Phosphoglycerate mutase-like protein (PGM) in Arabidopsis thaliana [Q8GY96]

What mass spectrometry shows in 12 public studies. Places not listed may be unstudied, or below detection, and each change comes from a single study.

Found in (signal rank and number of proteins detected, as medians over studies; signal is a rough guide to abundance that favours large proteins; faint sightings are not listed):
* cultured cells — no. 1000 of 3500 (3 studies, 1000 to 4100)
* cell suspension culture — no. 1400 of 4800 (1 study)
* mature pollen — no. 2200 of 3700 (1 study)
* seedling — no. 3200 of 6100 (3 studies, 3200 to 3400)
* whole plant — no. 4800 of 8500 (2 studies, 2900 to 6700)

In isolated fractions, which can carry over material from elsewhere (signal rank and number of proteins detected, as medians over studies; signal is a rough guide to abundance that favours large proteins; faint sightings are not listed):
* cell suspension culture, soluble fraction — no. 1100 of 6000 (1 study)

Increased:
* 150 mM NaCl for 2 days vs untreated, in Col-0 [seedlings of Arabidopsis thaliana Col-0]: 2.6x (n=3)
* nitrogen starvation vs control with nitrogen [Arabidopsis thaliana Col-0 plants]: 1.5x (n=4)
* nitrogen starvation vs control with nitrogen, in atg5 knockout [Arabidopsis thaliana plants]: 2.5x (n=4)
* nitrogen starvation vs control with nitrogen, in atg7 knockout [Arabidopsis thaliana plants]: 1.9x (n=4)
* nitrogen starvation vs control with nitrogen, in atg8 nine-gene mutant [Arabidopsis thaliana plants]: 2.9x (n=4)